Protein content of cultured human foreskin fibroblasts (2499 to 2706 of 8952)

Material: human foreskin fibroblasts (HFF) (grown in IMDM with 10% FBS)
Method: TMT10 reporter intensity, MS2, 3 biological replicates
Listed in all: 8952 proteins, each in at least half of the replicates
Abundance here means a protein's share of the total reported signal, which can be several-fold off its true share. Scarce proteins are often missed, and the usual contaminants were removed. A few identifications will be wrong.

rank	gene_name	protein	abundance (ppm)
2499	LSM14B	Protein LSM14 homolog B	100
2500	NBN	Nibrin	100
2501	PPAN	Suppressor of SWI4 1 homolog	100
2502	CEP131	Centrosomal protein of 131 kDa	100
2503	CTSC	Dipeptidyl peptidase 1	100
2504	ARHGAP21	Rho GTPase-activating protein 21	100
2505	H1-2	Histone H1.2	100
2506	PWP2	Periodic tryptophan protein 2 homolog	100
2507	IRGQ	Immunity-related GTPase family Q protein	100
2508	LGMN	Legumain	100
2509	CLPTM1	Putative lipid scramblase CLPTM1	100
2510	S100A11	Protein S100-A11	100
2511	ISYNA1	Inositol-3-phosphate synthase 1	100
2512	COPS7A	COP9 signalosome complex subunit 7a	100
2513	TRAPPC12	Trafficking protein particle complex subunit 12	100
2514	NOTCH3	Neurogenic locus notch homolog protein 3	100
2515	PRAF2	PRA1 family protein 2	100
2516	RIPK1	Receptor-interacting serine/threonine-protein kinase 1	100
2517	CCDC71L	Coiled-coil domain-containing protein 71L	100
2518	MRPL15	Large ribosomal subunit protein uL15m	100
2519	OTUD7B	OTU domain-containing protein 7B	100
2520	CSNK2A2	Casein kinase II subunit alpha'	100
2521	DUT	Deoxyuridine 5'-triphosphate nucleotidohydrolase, mitochondrial	100
2522	CD99	CD99 antigen	100
2523	PDCD6	Programmed cell death protein 6	100
2524	DHX8	ATP-dependent RNA helicase DHX8	100
2525	C1QBP	Complement component 1 Q subcomponent-binding protein, mitochondrial	100
2526	NAB2	NGFI-A-binding protein 2	100
2527	MALT1	Mucosa-associated lymphoid tissue lymphoma translocation protein 1	100
2528	UBXN7	UBX domain-containing protein 7	100
2529	EHMT2	Histone-lysine N-methyltransferase EHMT2	100
2530	NKRF	NF-kappa-B-repressing factor	100
2531	LRSAM1	E3 ubiquitin-protein ligase LRSAM1	100
2532	NDUFA9	NADH dehydrogenase [ubiquinone] 1 alpha subcomplex subunit 9, mitochondrial	100
2533	CRIM1	Cysteine-rich motor neuron 1 protein	100
2534	STIM1	Stromal interaction molecule 1	100
2535	MAN2B1	Lysosomal alpha-mannosidase	100
2536	CRAT	Carnitine O-acetyltransferase	100
2537	VPS36	Vacuolar protein-sorting-associated protein 36	100
2538	FAM50A	Protein FAM50A	100
2539	RBM12	RNA-binding protein 12	100
2540	GCLM	Glutamate--cysteine ligase regulatory subunit	100
2541	RBPMS	RNA-binding protein with multiple splicing	100
2542	BHMT	Betaine--homocysteine S-methyltransferase 1	100
2543	SURF4	Surfeit locus protein 4	100
2544	MIA2	Melanoma inhibitory activity protein 2	100
2545	EML3	Echinoderm microtubule-associated protein-like 3	100
2546	DTYMK	Thymidylate kinase	100
2547	MPHOSPH10	U3 small nucleolar ribonucleoprotein protein MPP10	100
2548	SLC4A1AP	Kanadaptin	100
2549	ANK2	Ankyrin-2	100
2550	RANBP3	Ran-binding protein 3	100
2551	METAP1	Methionine aminopeptidase 1	100
2552	ARHGEF12	Rho guanine nucleotide exchange factor 12	100
2553	TMED9	Transmembrane emp24 domain-containing protein 9	100
2554	RAB21	Ras-related protein Rab-21	100
2555	ATG7	Ubiquitin-like modifier-activating enzyme ATG7	100
2556	DBT	Lipoamide acyltransferase component of branched-chain alpha-keto acid dehydrogenase complex, mitochondrial	100
2557	AARSD1	Alanyl-tRNA editing protein Aarsd1	100
2558	MAPKAPK2	MAP kinase-activated protein kinase 2	100
2559	SLC25A20	Mitochondrial carnitine/acylcarnitine carrier protein	100
2560	XPC	DNA repair protein complementing XP-C cells	100
2561	UQCRFS1/UQCRFS1P1	Cytochrome b-c1 complex subunit Rieske, mitochondrial	100
2562	MTCH1	Mitochondrial carrier homolog 1	100
2563	NMD3	60S ribosomal export protein NMD3	100
2564	HTRA1	Serine protease HTRA1	100
2565	SOD2	Superoxide dismutase [Mn], mitochondrial	100
2566	PDLIM2	PDZ and LIM domain protein 2	100
2567	INCENP	Inner centromere protein	100
2568	SLC12A2	Solute carrier family 12 member 2	100
2569	PPP3R1	Calcineurin subunit B type 1	100
2570	MCTS1	Malignant T-cell-amplified sequence 1	100
2571	POLR1B	DNA-directed RNA polymerase I subunit RPA2	100
2572	CALM3/CALM2/CALM1	Calmodulin-3	100
2573	USP34	Ubiquitin carboxyl-terminal hydrolase 34	100
2574	DCAKD	Dephospho-CoA kinase domain-containing protein	100
2575	SPCS3	Signal peptidase complex subunit 3	100
2576	RPF2	Ribosome production factor 2 homolog	100
2577	PSMG2	Proteasome assembly chaperone 2	100
2578	ATG16L1	Autophagy-related protein 16-1	100
2579	APOL2	Apolipoprotein L2	100
2580	HDAC1	Histone deacetylase 1	100
2581	MBD3	Methyl-CpG-binding domain protein 3	99
2582	FIP1L1		99
2583	STRBP	Spermatid perinuclear RNA-binding protein	99
2584	PAWR	PRKC apoptosis WT1 regulator protein	99
2585	PCCA	Propionyl-CoA carboxylase alpha chain, mitochondrial	99
2586	C15orf38-AP3S2	Arpin	99
2587	KIF14	Kinesin-like protein KIF14	99
2588	WNT5A	Protein Wnt-5a	99
2589	ARID2	AT-rich interactive domain-containing protein 2	99
2590	NHERF2	Na(+)/H(+) exchange regulatory cofactor NHE-RF2	99
2591	GRWD1	Glutamate-rich WD repeat-containing protein 1	99
2592	TCP11L1	T-complex protein 11-like protein 1	99
2593	PRPSAP1	Phosphoribosyl pyrophosphate synthase-associated protein 1	99
2594	ASCC1	Activating signal cointegrator 1 complex subunit 1	99
2595	SH3GLB2	Endophilin-B2	99
2596	TSN	Translin	99
2597	PELO	Protein pelota homolog	99
2598	FNBP1	Formin-binding protein 1	99
2599	CMBL	Carboxymethylenebutenolidase homolog	99
2600	NDUFV2	NADH dehydrogenase [ubiquinone] flavoprotein 2, mitochondrial	99
2601	BIRC2	Baculoviral IAP repeat-containing protein 2	99
2602	HEBP1	Heme-binding protein 1	99
2603	STRIP1	Striatin-interacting protein 1	99
2604	ARFGEF2	Brefeldin A-inhibited guanine nucleotide-exchange protein 2	99
2605	UBLCP1	Ubiquitin-like domain-containing CTD phosphatase 1	99
2606	TOM1L2	TOM1-like protein 2	99
2607	PMS1	PMS1 protein homolog 1	99
2608	DDR2	Discoidin domain-containing receptor 2	99
2609	TOPBP1	DNA topoisomerase 2-binding protein 1	99
2610	LAMP2	Lysosome-associated membrane glycoprotein 2	99
2611	FAM91A1	Protein FAM91A1	99
2612	KIF3A	Kinesin-like protein KIF3A	98
2613	RACGAP1	Rac GTPase-activating protein 1	98
2614	PCF11	Pre-mRNA cleavage complex 2 protein Pcf11	98
2615	TBC1D9B	TBC1 domain family member 9B	98
2616	UBFD1	Ubiquitin domain-containing protein UBFD1	98
2617	HLA-A	HLA class I histocompatibility antigen, A alpha chain	98
2618	TTC1	Tetratricopeptide repeat protein 1	98
2619	PGP	Glycerol-3-phosphate phosphatase	98
2620	NDUFS3	NADH dehydrogenase [ubiquinone] iron-sulfur protein 3, mitochondrial	98
2621	CD151	CD151 antigen	98
2622	PRSS23	Serine protease 23	98
2623	MAPRE2	Microtubule-associated protein RP/EB family member 2	98
2624	RPL36AL	Ribosomal protein eL42-like	98
2625	NOB1	RNA-binding protein NOB1	98
2626	DNAAF5	Dynein axonemal assembly factor 5	98
2627	LYAR	Cell growth-regulating nucleolar protein	97
2628	MORC2	ATPase MORC2	97
2629	UBE2V2	Ubiquitin-conjugating enzyme E2 variant 2	97
2630	NUF2	Kinetochore protein Nuf2	97
2631	CHMP1A	Charged multivesicular body protein 1a	97
2632	TIPRL	TIP41-like protein	97
2633	HABP4	Intracellular hyaluronan-binding protein 4	97
2634	SHC1	SHC-transforming protein 1	97
2635	ADI1	Acireductone dioxygenase	97
2636	PEX19/DCAF8	Peroxisomal biogenesis factor 19	97
2637	FAR1	Fatty acyl-CoA reductase 1	97
2638	SSR4	Translocon-associated protein subunit delta	97
2639	USP19	Ubiquitin carboxyl-terminal hydrolase	97
2640	MRPL38	Large ribosomal subunit protein mL38	97
2641	MKLN1	Muskelin	97
2642	CSNK1A1/CSNK1A1L	Casein kinase I isoform alpha	97
2643	TRIM5	Tripartite motif-containing protein 5	97
2644	ASAH1	Acid ceramidase	97
2645	COG3	Conserved oligomeric Golgi complex subunit 3	97
2646	PPWD1	Peptidylprolyl isomerase domain and WD repeat-containing protein 1	97
2647	RIOK2	Serine/threonine-protein kinase RIO2	97
2648	PIP4K2C	Phosphatidylinositol 5-phosphate 4-kinase type-2 gamma	97
2649	DHX37	Probable ATP-dependent RNA helicase DHX37	97
2650	SNX27	Sorting nexin-27	97
2651	RHEB	GTP-binding protein Rheb	97
2652	NSRP1	Nuclear speckle splicing regulatory protein 1	97
2653	ITGA1	Integrin alpha-1	97
2654	VPS50	Syndetin	97
2655	TARDBP	TAR DNA-binding protein 43	97
2656	PIP4K2B	Phosphatidylinositol 5-phosphate 4-kinase type-2 beta	96
2657	SH3PXD2A	SH3 and PX domain-containing protein 2A	96
2658	YTHDC1	YTH domain-containing family protein	96
2659	CDCA7L	Cell division cycle-associated 7-like protein	96
2660	RAF1	RAF proto-oncogene serine/threonine-protein kinase	96
2661	RAPH1	Ras-associated and pleckstrin homology domains-containing protein 1	96
2662	TCAF1	TRPM8 channel-associated factor 1	96
2663	CHUK	Inhibitor of nuclear factor kappa-B kinase subunit alpha	96
2664	SCAF11	Protein SCAF11	96
2665	DTD1	D-aminoacyl-tRNA deacylase 1	96
2666	RCC1	Regulator of chromosome condensation	96
2667	ARGLU1	Arginine and glutamate-rich protein 1	96
2668	TRAPPC3	Trafficking protein particle complex subunit 3	96
2669	WDR70	WD repeat-containing protein 70	96
2670	CCDC86	Coiled-coil domain-containing protein 86	96
2671	LNPK	Endoplasmic reticulum junction formation protein lunapark	96
2672	CASP3	Caspase-3	96
2673	RIC8A	Chaperone Ric-8A	96
2674	COG5	Conserved oligomeric Golgi complex subunit 5	96
2675	PACSIN3	Protein kinase C and casein kinase substrate in neurons protein 3	96
2676	DCAF1	DDB1- and CUL4-associated factor 1	96
2677	PGM2L1	Glucose 1,6-bisphosphate synthase	96
2678	GNL1	Guanine nucleotide-binding protein-like 1	96
2679	PPM1B	Protein phosphatase 1B	96
2680	DCPS	m7GpppX diphosphatase	96
2681	CSTF1	Cleavage stimulation factor subunit 1	96
2682	LYPLA1	Acyl-protein thioesterase 1	96
2683	EPS8L2	Epidermal growth factor receptor kinase substrate 8-like protein 2	95
2684	PREPL	Prolyl endopeptidase-like	95
2685	LZIC	Protein LZIC	95
2686	ARMC6	Armadillo repeat-containing protein 6	95
2687	ATP5MG	ATP synthase F(0) complex subunit g, mitochondrial	95
2688	PALS2	Protein PALS2	95
2689	PPP2R3A	Serine/threonine-protein phosphatase 2A regulatory subunit B'' subunit alpha	95
2690	CC2D1A	Coiled-coil and C2 domain-containing protein 1A	95
2691	C7orf25	UPF0415 protein C7orf25	95
2692	LRP4	Low-density lipoprotein receptor-related protein 4	95
2693	MRI1	Methylthioribose-1-phosphate isomerase	95
2694	PHPT1	14 kDa phosphohistidine phosphatase	95
2695	RASA2	Ras GTPase-activating protein 2	95
2696	ELOA	Elongin-A	95
2697	CHMP2A	Charged multivesicular body protein 2a	95
2698	EMILIN2	EMILIN-2	95
2699	CLNS1A	Methylosome subunit pICln	95
2700	EEF1E1	Eukaryotic translation elongation factor 1 epsilon-1	95
2701	ARHGAP29	Rho GTPase-activating protein 29	95
2702	KIF7	Kinesin-like protein KIF7	95
2703	RFC5	Replication factor C subunit 5	95
2704	PTCD3	Small ribosomal subunit protein mS39	95
2705	PLCD1	1-phosphatidylinositol 4,5-bisphosphate phosphodiesterase delta-1	95
2706	CLPB	Mitochondrial disaggregase	95